## wbp2nl Postacrosomal sheath WW domain-binding protein, Danio rerio

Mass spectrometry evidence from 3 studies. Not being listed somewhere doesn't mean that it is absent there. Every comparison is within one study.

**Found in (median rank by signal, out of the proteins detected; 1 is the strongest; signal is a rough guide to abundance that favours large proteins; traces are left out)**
PAC2 cells	#3400 of 6400 (1 study)
larval trunk	#3300 of 5700 (1 study)
ventricle	#3200 of 5000 (1 study)
atrium	#3600 of 5300 (1 study)